Anionic metabolites in plasma of control male C57BL/6J mice

Plasma from untreated 11-week-old male C57BL/6J mice was extracted with methanol and chloroform and ultrafiltered. It was then analysed by capillary electrophoresis–time-of-flight mass spectrometry in negative ion mode. This mode captures organic acids, including glycolytic and TCA-cycle intermediates, short- and medium-chain fatty acids and phosphorylated compounds.

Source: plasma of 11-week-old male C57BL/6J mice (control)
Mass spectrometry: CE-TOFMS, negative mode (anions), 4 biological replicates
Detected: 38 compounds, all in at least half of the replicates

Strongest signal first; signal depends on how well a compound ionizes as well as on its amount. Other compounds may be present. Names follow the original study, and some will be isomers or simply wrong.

Lactic acid
Citric acid
3-Hydroxybutyric acid
Malic acid
3-Methyl-2-oxovaleric acid
Pyruvic acid
2-Oxoglutaric acid
2-Hydroxypentanoic acid
cis-Aconitic acid
2-Hydroxybutyric acid
Indoxyl sulfate
Succinic acid
Isocitric acid
2-Oxoisovaleric acid
Uric acid
Butyric acid
Gluconic acid
Isovaleric acid
Hexanoic acid
Nonanoic acid
2-Hydroxyisobutyric acid
Propionic acid
Heptanoic acid
Glycerol 3-phosphate
5-Oxoproline
Decanoic acid
4-Acetylbutyric acid
Isethionic acid
Hippuric acid
S-Sulfocysteine
5-Methoxyindoleacetic acid
Glucuronic acid or Galacturonic acid
Phosphocreatine
Salicylic acid [seen in 2 of 4]
Phosphoethanolamine
AMP
ATP
ADP

Lactic acid far exceeds every other anion, followed by citric acid and the ketone body 3-hydroxybutyric acid. Several TCA-cycle intermediates, including malate, 2-oxoglutarate, cis-aconitate, succinate and isocitrate, are detected. Small amounts of ATP, ADP and AMP can come from blood cells released during collection.